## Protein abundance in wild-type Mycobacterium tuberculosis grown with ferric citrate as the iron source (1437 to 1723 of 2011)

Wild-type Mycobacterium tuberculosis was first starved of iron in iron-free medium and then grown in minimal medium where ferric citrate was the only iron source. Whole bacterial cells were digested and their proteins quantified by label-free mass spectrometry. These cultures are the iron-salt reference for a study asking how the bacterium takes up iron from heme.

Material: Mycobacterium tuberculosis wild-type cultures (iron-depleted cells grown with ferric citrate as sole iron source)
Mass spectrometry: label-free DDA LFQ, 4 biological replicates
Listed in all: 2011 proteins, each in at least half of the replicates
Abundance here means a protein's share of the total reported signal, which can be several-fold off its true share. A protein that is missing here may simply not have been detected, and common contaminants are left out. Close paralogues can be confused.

| rank | gene | protein name | share (ppm) | found in |
| --- | --- | --- | --- | --- |
| 1437 | Rv1341 | dITP/XTP pyrophosphatase | 43 | 4/4 |
| 1438 | mazG | Nucleoside triphosphate pyrophosphohydrolase | 43 | 4/4 |
| 1439 | Rv2197c | Uncharacterized protein Rv2197c | 43 | 3/4 |
| 1440 | psd | Phosphatidylserine decarboxylase proenzyme | 43 | 4/4 |
| 1441 | Rv1513 | Conserved protein | 43 | 4/4 |
| 1442 | Rv3168 | Putative aminoglycoside phosphotransferase | 43 | 4/4 |
| 1443 | disA | DNA integrity scanning protein DisA | 43 | 4/4 |
| 1444 | Rv0269c | DNA ligase D polymerase domain-containing protein | 43 | 4/4 |
| 1445 | Rv1896c | Putative S-adenosyl-L-methionine-dependent methyltransferase Rv1896c | 42 | 4/4 |
| 1446 | fprA | NADPH-ferredoxin reductase FprA | 42 | 4/4 |
| 1447 | Rv2952 | Phthiotriol/phenolphthiotriol dimycocerosates methyltransferase | 42 | 4/4 |
| 1448 | cyp142 | Steroid C26-monooxygenase | 42 | 4/4 |
| 1449 | Rv0421c | KANL3/Tex30 alpha/beta hydrolase-like domain-containing protein | 42 | 4/4 |
| 1450 | Rv2568c | Uncharacterized protein Rv2568c | 42 | 4/4 |
| 1451 | rpmC | Large ribosomal subunit protein uL29 | 42 | 4/4 |
| 1452 | fadE9 | Probable acyl-CoA dehydrogenase FadE9 | 42 | 4/4 |
| 1453 | Rv0628c | Uncharacterized protein Rv0628c | 42 | 3/4 |
| 1454 | trmB | tRNA (guanine-N(7)-)-methyltransferase | 42 | 4/4 |
| 1455 | Rv3483c | Possible exported protein | 42 | 4/4 |
| 1456 | Rv1367c | Protein Rv1367c | 42 | 4/4 |
| 1457 | Rv0680c | Probable conserved transmembrane protein | 41 | 2/4 |
| 1458 | Rv3040c | Conserved protein | 41 | 4/4 |
| 1459 | lepB | Signal peptidase I | 41 | 4/4 |
| 1460 | lppP | Putative lipoprotein LppP | 41 | 4/4 |
| 1461 | Rv3726 | Possible dehydrogenase | 41 | 4/4 |
| 1462 | hrcA | Heat-inducible transcription repressor HrcA | 41 | 4/4 |
| 1463 | higB2 | Putative toxin HigB2 | 41 | 4/4 |
| 1464 | asnB | Putative asparagine synthetase [glutamine-hydrolyzing] | 41 | 4/4 |
| 1465 | murD | UDP-N-acetylmuramoylalanine--D-glutamate ligase | 41 | 4/4 |
| 1466 | hisF | Imidazole glycerol phosphate synthase subunit HisF | 40 | 4/4 |
| 1467 | dhmA2 | Haloalkane dehalogenase 2 | 40 | 4/4 |
| 1468 | plsC | PlsC domain-containing protein | 40 | 4/4 |
| 1469 | Rv1825 | UPF0749 protein Rv1825 | 40 | 3/4 |
| 1470 | raaS | HTH-type transcriptional regulatory protein RaaS | 40 | 4/4 |
| 1471 | Rv0381c | Lipoprotein | 40 | 3/4 |
| 1472 | yidC | Membrane protein insertase YidC | 40 | 4/4 |
| 1473 | Rv3090 | Protease Rv3090 | 40 | 4/4 |
| 1474 | Rv1424c | Uncharacterized protein Rv1424c | 40 | 4/4 |
| 1475 | Rv2658c | Uncharacterized protein Rv2658c | 40 | 4/4 |
| 1476 | Rv2001 | Uncharacterized protein Rv2001 | 40 | 4/4 |
| 1477 | Rv3773c | Conserved protein | 40 | 4/4 |
| 1478 | truB | tRNA pseudouridine synthase B | 39 | 4/4 |
| 1479 | mmpL4 | Siderophore exporter MmpL4 | 39 | 4/4 |
| 1480 | Rv1692 | D-glycerol 3-phosphate phosphatase | 39 | 4/4 |
| 1481 | Rv1993c | Uncharacterized protein Rv1993c | 39 | 3/4 |
| 1482 | Rv0201c | Conserved protein | 39 | 4/4 |
| 1483 | vapC11 | Ribonuclease VapC11 | 39 | 4/4 |
| 1484 | mutA | Probable methylmalonyl-CoA mutase small subunit | 39 | 4/4 |
| 1485 | cysH | Adenosine 5'-phosphosulfate reductase | 39 | 4/4 |
| 1486 | Rv1893 | Uncharacterized protein | 39 | 4/4 |
| 1487 | Rv0308 | Probable conserved integral membrane protein | 38 | 4/4 |
| 1488 | recF | DNA replication and repair protein RecF | 38 | 3/4 |
| 1489 | Rv0177 | Probable conserved Mce associated protein | 38 | 4/4 |
| 1490 | Rv1879 | Amidohydro-rel domain-containing protein | 38 | 4/4 |
| 1491 | mutB | Probable methylmalonyl-CoA mutase large subunit | 38 | 4/4 |
| 1492 | lppH | Possible conserved lipoprotein LppH | 38 | 4/4 |
| 1493 | cyp125 | Steroid C26-monooxygenase | 38 | 4/4 |
| 1494 | Rv3719 | Delta(24)-sterol reductase | 38 | 4/4 |
| 1495 | adhA | Probable alcohol dehydrogenase AdhA | 38 | 4/4 |
| 1496 | secY | Protein translocase subunit SecY | 38 | 4/4 |
| 1497 | glmU | Bifunctional protein GlmU | 38 | 4/4 |
| 1498 | vapB45 | Putative antitoxin VapB45 | 38 | 4/4 |
| 1499 | Rv1148c/Rv1945 | Uncharacterized protein Rv1148c | 38 | 4/4 |
| 1500 | murC | UDP-N-acetylmuramate--L-alanine ligase | 38 | 4/4 |
| 1501 | Rv2263 | Possible oxidoreductase | 38 | 4/4 |
| 1502 | ftsQ | Cell division protein FtsQ | 38 | 4/4 |
| 1503 | Rv0108c | Uncharacterized protein | 38 | 4/4 |
| 1504 | Rv0762c | Nuclear transport factor 2 family protein | 38 | 4/4 |
| 1505 | Rv3272 | Probable fatty acyl-CoA transferase Rv3272 | 37 | 4/4 |
| 1506 | lrpA | HTH-type transcriptional regulator LrpA | 37 | 4/4 |
| 1507 | Rv0383c | Possible conserved secreted protein | 37 | 4/4 |
| 1508 | Rv1069c | Conserved protein | 37 | 4/4 |
| 1509 | cmk | Cytidylate kinase | 37 | 4/4 |
| 1510 | Rv2179c | 3'-5' exoribonuclease Rv2179c | 37 | 3/4 |
| 1511 | Rv1086 | (2Z,6E)-farnesyl diphosphate synthase | 37 | 4/4 |
| 1512 | far | Probable fatty-acid-CoA racemase Far | 37 | 4/4 |
| 1513 | Rv1864c | Conserved protein | 37 | 3/4 |
| 1514 | Rv2327 | Conserved protein | 37 | 4/4 |
| 1515 | Rv1576c | Probable PhiRv1 phage protein | 37 | 4/4 |
| 1516 | trpD | Anthranilate phosphoribosyltransferase | 37 | 4/4 |
| 1517 | pta | Phosphate acetyltransferase | 37 | 4/4 |
| 1518 | ppgK | Polyphosphate glucokinase | 37 | 4/4 |
| 1519 | Rv0681 | Uncharacterized HTH-type transcriptional regulator Rv0681 | 36 | 4/4 |
| 1520 | Rv0139 | Possible oxidoreductase | 36 | 3/4 |
| 1521 | vapC17 | Ribonuclease VapC17 | 36 | 4/4 |
| 1522 | Rv3404c | dTDP-4-amino-4,6-dideoxyglucose formyltransferase | 36 | 4/4 |
| 1523 | lpqK | Possible conserved lipoprotein LpqK | 36 | 4/4 |
| 1524 | scpB | Possible segregation and condensation protein ScpB | 36 | 4/4 |
| 1525 | fadE26 | Acyl-CoA dehydrogenase FadE26 | 36 | 4/4 |
| 1526 | Rv0316 | Possible muconolactone isomerase | 36 | 4/4 |
| 1527 | Rv0149 | Possible quinone oxidoreductase (NADPH:quinone oxidoreductase) (Zeta-crystallin) | 36 | 4/4 |
| 1528 | carA | Carbamoyl phosphate synthase small chain | 36 | 4/4 |
| 1529 | fadE32 | Probable acyl-CoA dehydrogenase FadE32 | 36 | 4/4 |
| 1530 | recA | Protein RecA | 36 | 4/4 |
| 1531 | lgt | Phosphatidylglycerol--prolipoprotein diacylglyceryl transferase | 36 | 4/4 |
| 1532 | Rv3091 | Conserved protein | 36 | 4/4 |
| 1533 | Rv0765c | Probable oxidoreductase | 36 | 3/4 |
| 1534 | pdxT | Pyridoxal 5'-phosphate synthase subunit PdxT | 36 | 4/4 |
| 1535 | accA2 | Probable acetyl-/propionyl-coenzyme A carboxylase alpha chain (Alpha subunit) AccA2: biotin carboxylase + biotin carboxyl carrier protein (BCCP) | 36 | 4/4 |
| 1536 | Rv3041c | Probable conserved ATP-binding protein ABC transporter | 35 | 3/4 |
| 1537 | accD2 | Probable biotin-dependent acyl-coenzyme A carboxylase beta2 subunit | 35 | 4/4 |
| 1538 | tmk | Thymidylate kinase | 35 | 4/4 |
| 1539 | Rv1866 | Probable CoA-transferase Rv1866 | 35 | 4/4 |
| 1540 | Rv1178 | Probable aminotransferase Rv1178 | 35 | 4/4 |
| 1541 | Rv0498 | Uncharacterized protein Rv0498 | 35 | 4/4 |
| 1542 | Rv0647c | Uncharacterized protein Rv0647c | 35 | 4/4 |
| 1543 | Rv3304 | Conserved protein | 35 | 4/4 |
| 1544 | Rv1830 | Uncharacterized HTH-type transcriptional regulator Rv1830 | 35 | 4/4 |
| 1545 | uvrD1 | ATP-dependent DNA helicase UvrD1 | 35 | 4/4 |
| 1546 | moeA1 | Molybdopterin molybdenumtransferase 1 | 35 | 4/4 |
| 1547 | vapC46 | Ribonuclease VapC46 | 35 | 4/4 |
| 1548 | Rv3627c | Carboxypeptidase Rv3627c | 35 | 4/4 |
| 1549 | Rv0910 | Toxin Rv0910 | 35 | 4/4 |
| 1550 | Rv1874 | EthD domain-containing protein | 35 | 4/4 |
| 1551 | Rv3057c | Probable short chain alcohol dehydrogenase/reductase | 35 | 4/4 |
| 1552 | Rv0493c | Uncharacterized protein Rv0493c | 34 | 4/4 |
| 1553 | secBL | SecB-like chaperone Rv1957 | 34 | 4/4 |
| 1554 | adhD | Putative alcohol dehydrogenase D | 34 | 4/4 |
| 1555 | bioB | Biotin synthase | 34 | 4/4 |
| 1556 | Rv3493c | Conserved hypothetical Mce associated alanine and valine rich protein | 34 | 4/4 |
| 1557 | dprE1 | Decaprenylphosphoryl-beta-D-ribose oxidase | 34 | 4/4 |
| 1558 | mshD | Mycothiol acetyltransferase | 34 | 4/4 |
| 1559 | papA3 | Acyltransferase PapA3 | 34 | 4/4 |
| 1560 | Rv1498c | Uncharacterised methyltransferase Rv1498c | 34 | 4/4 |
| 1561 | cysO | Sulfur carrier protein CysO | 34 | 4/4 |
| 1562 | Rv2035 | Activator of Hsp90 ATPase homologue 1/2-like C-terminal domain-containing protein | 34 | 3/4 |
| 1563 | Rv0121c | Conserved protein | 34 | 4/4 |
| 1564 | Rv0986 | Uncharacterized ABC transporter ATP-binding protein Rv0986 | 34 | 4/4 |
| 1565 | ung | Uracil-DNA glycosylase | 34 | 4/4 |
| 1566 | Rv1289 | Uncharacterized protein Rv1289 | 34 | 4/4 |
| 1567 | mog | Probable molybdopterin biosynthesis Mog protein | 33 | 4/4 |
| 1568 | aosR | Oxidative stress regulator AosR | 33 | 4/4 |
| 1569 | dnaG | DNA primase | 33 | 4/4 |
| 1570 | ipdB | Cholesterol ring-cleaving hydrolase IpdB subunit | 33 | 4/4 |
| 1571 | Rv0412c | Possible conserved membrane protein | 33 | 4/4 |
| 1572 | mbtB | Phenyloxazoline synthase MbtB | 33 | 4/4 |
| 1573 | plsB | Glycerol-3-phosphate acyltransferase | 33 | 4/4 |
| 1574 | Rv3909 | Conserved protein | 33 | 4/4 |
| 1575 | Rv2751 | S-adenosyl-L-methionine-dependent methyltransferase | 33 | 4/4 |
| 1576 | lpqJ | Probable lipoprotein LpqJ | 33 | 4/4 |
| 1577 | Rv0907 | Conserved protein | 33 | 4/4 |
| 1578 | mtnP | S-methyl-5'-thioadenosine phosphorylase | 32 | 4/4 |
| 1579 | Rv0038 | UPF0301 protein Rv0038 | 32 | 4/4 |
| 1580 | Rv1422 | Putative gluconeogenesis factor | 32 | 4/4 |
| 1581 | Rv1084 | Conserved protein | 32 | 4/4 |
| 1582 | Rv0567 | Probable methyltransferase/methylase | 32 | 2/4 |
| 1583 | ribF | Riboflavin biosynthesis protein | 32 | 4/4 |
| 1584 | Rv0547c | Fatty acyl-CoA reductase Rv0547c | 32 | 4/4 |
| 1585 | Rv2585c | Uncharacterized lipoprotein Rv2585c | 32 | 4/4 |
| 1586 | fbiC | FO synthase | 32 | 4/4 |
| 1587 | Rv0047c | Conserved protein | 32 | 4/4 |
| 1588 | cgoX | Coproporphyrinogen III oxidase | 32 | 4/4 |
| 1589 | Rv0249c | Probable succinate dehydrogenase [membrane anchor subunit] (Succinic dehydrogenase) | 32 | 4/4 |
| 1590 | Rv3377c | Type B diterpene cyclase | 32 | 4/4 |
| 1591 | dprE2 | Decaprenylphosphoryl-2-keto-beta-D-erythro-pentose reductase | 32 | 4/4 |
| 1592 | Rv2114 | Conserved protein | 32 | 4/4 |
| 1593 | Rv0007 | Uncharacterized protein Rv0007 | 31 | 4/4 |
| 1594 | Rv0361 | Probable conserved membrane protein | 31 | 3/4 |
| 1595 | vapC29 | Ribonuclease VapC29 | 31 | 3/4 |
| 1596 | Rv0200 | Possible conserved transmembrane protein | 31 | 4/4 |
| 1597 | mce4A | Mce-family protein Mce4A | 31 | 4/4 |
| 1598 | pyrR | Bifunctional protein PyrR | 31 | 3/4 |
| 1599 | fadD8 | Medium/long-chain-fatty-acid--CoA ligase FadD8 | 31 | 4/4 |
| 1600 | lipM | Probable carboxylic ester hydrolase LipM | 31 | 4/4 |
| 1601 | mce2R | HTH-type transcriptional regulator Mce2R | 31 | 3/4 |
| 1602 | echA20 | (7aS)-7a-methyl-1,5-dioxo-2,3,5,6,7,7a-hexahydro-1H-indene-carboxyl-CoA hydrolase | 31 | 4/4 |
| 1603 | Rv1890c | YceI domain-containing protein | 31 | 3/4 |
| 1604 | Rv0992c | 5-formyltetrahydrofolate cyclo-ligase | 31 | 4/4 |
| 1605 | Rv2554c | Putative pre-16S rRNA nuclease | 31 | 4/4 |
| 1606 | cyp143 | Cytochrome P450 143 | 31 | 4/4 |
| 1607 | nagA | Probable N-acetylglucosamine-6-phosphate deacetylase NagA (GlcNAc 6-P deacetylase) | 30 | 4/4 |
| 1608 | higA2 | Putative antitoxin HigA2 | 30 | 4/4 |
| 1609 | Rv1936 | Possible monooxygenase | 30 | 4/4 |
| 1610 | Rv0034 | Uncharacterized protein Rv0034 | 30 | 4/4 |
| 1611 | menF | Putative isochorismate synthase MenF | 30 | 4/4 |
| 1612 | Rv2516c | Helix-turn-helix domain-containing protein | 30 | 4/4 |
| 1613 | Rv0135c | Possible transcriptional regulatory protein | 30 | 3/4 |
| 1614 | fadB5 | Possible oxidoreductase FadB5 | 30 | 4/4 |
| 1615 | Rv2522c | M20_dimer domain-containing protein | 30 | 4/4 |
| 1616 | Rv2681 | Conserved hypothetical alanine rich protein | 30 | 4/4 |
| 1617 | mctB | Copper transporter MctB | 30 | 3/4 |
| 1618 | mce4F | Mce-family protein Mce4F | 29 | 4/4 |
| 1619 | Rv0258c | TetR_C_16 domain-containing protein | 29 | 3/4 |
| 1620 | pknF | Serine/threonine-protein kinase PknF | 29 | 4/4 |
| 1621 | rsmH | Ribosomal RNA small subunit methyltransferase H | 29 | 4/4 |
| 1622 | Rv0669c | Neutral ceramidase | 29 | 4/4 |
| 1623 | thyA | Thymidylate synthase ThyA | 29 | 4/4 |
| 1624 | cei | Cell envelope integrity protein Cei | 29 | 4/4 |
| 1625 | Rv0365c | Conserved protein | 29 | 4/4 |
| 1626 | fbiA | Phosphoenolpyruvate transferase | 29 | 4/4 |
| 1627 | glmM | Phosphoglucosamine mutase | 29 | 4/4 |
| 1628 | Rv2782c | Uncharacterized zinc protease Rv2782c | 29 | 4/4 |
| 1629 | Rv3766 | Uncharacterized protein Rv3766 | 29 | 4/4 |
| 1630 | Rv0232 | Probable transcriptional regulatory protein (Probably TetR/AcrR-family) | 28 | 4/4 |
| 1631 | relA | Bifunctional (p)ppGpp synthase/hydrolase RelA | 28 | 4/4 |
| 1632 | Rv1628c | Conserved protein | 28 | 4/4 |
| 1633 | fadD22 | p-hydroxybenzoic acid--AMP ligase FadD22 | 28 | 4/4 |
| 1634 | Rv2405 | Conserved protein | 28 | 4/4 |
| 1635 | lipV | Lipase LipV | 28 | 4/4 |
| 1636 | Rv2484c | Putative diacyglycerol O-acyltransferase Rv2484c | 28 | 4/4 |
| 1637 | menG | Demethylmenaquinone methyltransferase | 28 | 4/4 |
| 1638 | aspC | Alanine aminotransferase | 28 | 4/4 |
| 1639 | Rv1458c | Probable unidentified antibiotic-transport ATP-binding protein ABC transporter | 28 | 4/4 |
| 1640 | Rv3672c | Nudix hydrolase domain-containing protein | 27 | 4/4 |
| 1641 | iunH | Probable nucleoside hydrolase IunH (Purine nucleosidase) | 27 | 3/4 |
| 1642 | ephF | Possible epoxide hydrolase EphF (Epoxide hydratase) (Arene-oxide hydratase) | 27 | 4/4 |
| 1643 | recN | DNA repair protein RecN | 27 | 4/4 |
| 1644 | thiO | Possible thiamine biosynthesis oxidoreductase ThiO | 27 | 4/4 |
| 1645 | Rv2708c | DUF3039 domain-containing protein | 27 | 3/4 |
| 1646 | ppx2 | Exopolyphosphatase 2 | 27 | 4/4 |
| 1647 | drrA | Doxorubicin resistance ATP-binding protein DrrA | 27 | 4/4 |
| 1648 | Rv1691 | Tetratrico peptide repeat group 5 domain-containing protein | 27 | 3/4 |
| 1649 | Rv1444c | ATPase | 27 | 3/4 |
| 1650 | Rv0880 | HTH-type transcriptional regulator Rv0880 | 27 | 3/4 |
| 1651 | Rv2297 | Uncharacterized protein Rv2297 | 27 | 3/4 |
| 1652 | proB | Glutamate 5-kinase | 27 | 4/4 |
| 1653 | ipdE1 | Acyl-CoA dehydrogenase IpdE1 | 27 | 4/4 |
| 1654 | embA | Probable arabinosyltransferase A | 27 | 4/4 |
| 1655 | vapC33 | Ribonuclease VapC33 | 27 | 3/4 |
| 1656 | Rv0523c | Conserved protein | 27 | 4/4 |
| 1657 | lprN | Lipoprotein LprN | 27 | 4/4 |
| 1658 | miaB | tRNA-2-methylthio-N(6)-dimethylallyladenosine synthase | 26 | 3/4 |
| 1659 | Rv0825c | Conserved protein | 26 | 4/4 |
| 1660 | Rv3786c | Uncharacterized protein Rv3786c | 26 | 4/4 |
| 1661 | Rv0497 | Uncharacterized protein Rv0497 | 26 | 4/4 |
| 1662 | ispF | 2-C-methyl-D-erythritol 2,4-cyclodiphosphate synthase | 26 | 3/4 |
| 1663 | ipdA | Cholesterol ring-cleaving hydrolase IpdA subunit | 26 | 4/4 |
| 1664 | Rv2426c | AAA domain-containing protein | 26 | 4/4 |
| 1665 | malQ | 4-alpha-glucanotransferase | 26 | 4/4 |
| 1666 | apt | Adenine phosphoribosyltransferase | 26 | 4/4 |
| 1667 | vapC44 | Ribonuclease VapC44 | 26 | 4/4 |
| 1668 | cpfC | Coproporphyrin III ferrochelatase | 26 | 4/4 |
| 1669 | vapC38 | Ribonuclease VapC38 | 26 | 3/4 |
| 1670 | dinG | ATP-dependent helicase DinG | 25 | 4/4 |
| 1671 | Rv0023 | Uncharacterized HTH-type transcriptional regulator Rv0023 | 25 | 3/4 |
| 1672 | Rv2690c | Probable conserved integral membrane alanine and valine and leucine rich protein | 25 | 3/4 |
| 1673 | serB1 | Phosphoserine phosphatase SerB1 | 25 | 4/4 |
| 1674 | fadE29 | Acyl-CoA dehydrogenase FadE29 | 25 | 4/4 |
| 1675 | upp | Uracil phosphoribosyltransferase | 25 | 3/4 |
| 1676 | cobN | Cobalamin biosynthesis protein CobN | 25 | 4/4 |
| 1677 | pstB2 | Phosphate import ATP-binding protein PstB 2 | 25 | 4/4 |
| 1678 | Rv1730c | Possible penicillin-binding protein | 25 | 4/4 |
| 1679 | pks16 | Putative ligase Rv1013 | 25 | 4/4 |
| 1680 | murI | Glutamate racemase | 25 | 4/4 |
| 1681 | ureA | Urease subunit gamma | 25 | 3/4 |
| 1682 | Rv0180c | Probable conserved transmembrane protein | 24 | 4/4 |
| 1683 | Rv1234 | Probable transmembrane protein | 24 | 4/4 |
| 1684 | rimM | Ribosome maturation factor RimM | 24 | 4/4 |
| 1685 | aldA | Probable aldehyde dehydrogenase NAD dependent AldA (Aldehyde dehydrogenase | 24 | 4/4 |
| 1686 | moaA2 | GTP 3',8-cyclase 2 | 24 | 4/4 |
| 1687 | Rv2781c | Possible alanine rich oxidoreductase | 24 | 3/4 |
| 1688 | tsaD | tRNA N6-adenosine threonylcarbamoyltransferase | 24 | 4/4 |
| 1689 | Rv2326c | Uncharacterized ABC transporter ATP-binding protein Rv2326c | 24 | 4/4 |
| 1690 | Rv1508c | Probable membrane protein | 24 | 3/4 |
| 1691 | ndhA | Type II NADH:quinone oxidoreductase NdhA | 24 | 4/4 |
| 1692 | Rv0078 | Probable transcriptional regulatory protein | 24 | 3/4 |
| 1693 | spoU | Putative tRNA (cytidine(34)-2-O)-methyltransferase | 23 | 4/4 |
| 1694 | Rv1632c | DUF402 domain-containing protein | 23 | 4/4 |
| 1695 | Rv0953c | Uncharacterized protein Rv0953c | 23 | 4/4 |
| 1696 | mce4C | Mce-family protein Mce4C | 23 | 4/4 |
| 1697 | uvrB | UvrABC system protein B | 23 | 4/4 |
| 1698 | thiL | Thiamine-monophosphate kinase | 23 | 3/4 |
| 1699 | menC | o-succinylbenzoate synthase | 23 | 3/4 |
| 1700 | Rv1466 | Conserved protein | 23 | 3/4 |
| 1701 | ctpG | Probable cation-transporting ATPase G | 23 | 4/4 |
| 1702 | Rv3096 | 1,4-beta-xylanase | 23 | 4/4 |
| 1703 | mez | Putative malate oxidoreductase [NAD] | 23 | 4/4 |
| 1704 | truA | tRNA pseudouridine synthase A | 23 | 4/4 |
| 1705 | Rv1591 | Uncharacterized protein Rv1591 | 23 | 3/4 |
| 1706 | cysE | Serine acetyltransferase | 23 | 3/4 |
| 1707 | Rv0743c | DUF6036 domain-containing protein | 23 | 4/4 |
| 1708 | Rv3902c | Immunity factor for TNT | 23 | 4/4 |
| 1709 | Rv3120 | Methyltransf_25 domain-containing protein | 23 | 2/4 |
| 1710 | Rv1816 | HTH-type transcriptional regulator Rv1816 | 23 | 4/4 |
| 1711 | Rv3683 | Conserved protein | 22 | 4/4 |
| 1712 | parA | Probable chromosome partitioning protein ParA | 22 | 3/4 |
| 1713 | Rv0791c | Conserved protein | 22 | 4/4 |
| 1714 | idsA2 | (2E,6E)-farnesyl diphosphate synthase | 22 | 3/4 |
| 1715 | rip1 | Zinc metalloprotease Rip1 | 22 | 3/4 |
| 1716 | Rv1711 | Uncharacterized RNA pseudouridine synthase Rv1711 | 22 | 4/4 |
| 1717 | kdpE | Transcriptional regulatory protein KdpE | 22 | 3/4 |
| 1718 | moaE2 | Molybdopterin molybdenumtransferase 2 | 22 | 3/4 |
| 1719 | Rv0738 | Uncharacterized protein Rv0738 | 22 | 4/4 |
| 1720 | uppS | Decaprenyl diphosphate synthase | 22 | 3/4 |
| 1721 | iniC | Isoniazid-induced protein IniC | 22 | 4/4 |
| 1722 | ipdE2 | Acyl-CoA dehydrogenase IpdE2 | 21 | 2/4 |
| 1723 | Rv0893c | Putative S-adenosyl-L-methionine-dependent methyltransferase Rv0893c | 21 | 4/4 |